**Hnrnpu Heterogeneous nuclear ribonucleoprotein U, Mesocricetus auratus [A0A1U7QFZ3]**

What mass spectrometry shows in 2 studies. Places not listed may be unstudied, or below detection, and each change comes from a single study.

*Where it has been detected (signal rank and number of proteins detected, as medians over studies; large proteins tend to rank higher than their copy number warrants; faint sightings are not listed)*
- BHK-21 cells; no. 37 of 7000 (1 study)
- inferior colliculus; no. 340 of 5000 (1 study)

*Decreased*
- hamster BHK-21 fibroblast cells; 4 °C cold exposure vs 37 °C: 1.4-fold (n=4)